**NDUFAF5 (NADH dehydrogenase (ubiquinone) complex I, assembly factor 5), Equus caballus [ENSECAP00000008994]**

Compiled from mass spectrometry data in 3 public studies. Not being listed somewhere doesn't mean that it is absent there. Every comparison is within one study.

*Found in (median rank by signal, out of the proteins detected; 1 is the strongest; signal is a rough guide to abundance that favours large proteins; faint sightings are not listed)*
left ventricle; rank 1200 of 3600 (2 studies, 880 to 1500)
left atrium; rank 1200 of 3100 (3 studies, 880 to 1900)
right atrium; rank 1400 of 3900 (2 studies, 1100 to 1700)
right ventricle; rank 1900 of 4600 (1 study)